# Oryza sativa Os05g0533100 Os05g0533100 protein [Q0DGH0]

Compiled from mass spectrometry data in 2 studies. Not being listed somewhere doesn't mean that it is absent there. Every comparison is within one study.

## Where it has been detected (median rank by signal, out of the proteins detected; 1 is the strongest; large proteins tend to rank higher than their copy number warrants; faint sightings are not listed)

* seedling	no. 770 of 4200 (1 study)
* shoot (Oryza sativa with Rhizoctonia solani)	no. 2200 of 4300 (1 study)
* shoot	no. 2300 of 4300 (1 study)